# Chlorocebus sabaeus NCL (Nucleolin)

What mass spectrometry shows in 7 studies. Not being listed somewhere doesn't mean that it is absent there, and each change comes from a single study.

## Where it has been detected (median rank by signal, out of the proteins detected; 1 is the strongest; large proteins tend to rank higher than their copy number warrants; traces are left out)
• COS-7 cells [no. 57 of 7900 (1 study)]
• Vero E6 cells (Chlorocebus sabaeus with Severe acute respiratory syndrome coronavirus 2) [no. 40 of 2900 (6 studies, 22 to 300)]
• Vero E6 cells [no. 790 of 5100 (2 studies, 180 to 1400)]